# Pseudomonas putida Glucose-6-phosphate 1-dehydrogenase (zwfA)

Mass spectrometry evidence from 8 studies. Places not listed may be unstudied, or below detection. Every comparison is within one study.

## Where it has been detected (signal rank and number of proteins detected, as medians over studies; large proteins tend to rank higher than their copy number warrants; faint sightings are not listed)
- cultured cells: #93 of 2100 (8 studies, middle half 83 to 330)

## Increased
- engineered Pseudomonas putida KT2440 strain grown in M9 minimal medium; L-malate added to D-alanine vs D-alanine alone: 2.1-fold (n=3)

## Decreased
- Pseudomonas putida KT2440 CRISPRi strains engineered for isoprenol production; CRISPRi PP_0751+PP_4192 vs control strain: 1.5-fold (n=3)
- rhamnolipid-producing Pseudomonas putida JAG1 (KT2440 derivative) cells grown in M9 mineral medium; acetate vs glucose as sole carbon source: 13-fold (n=5)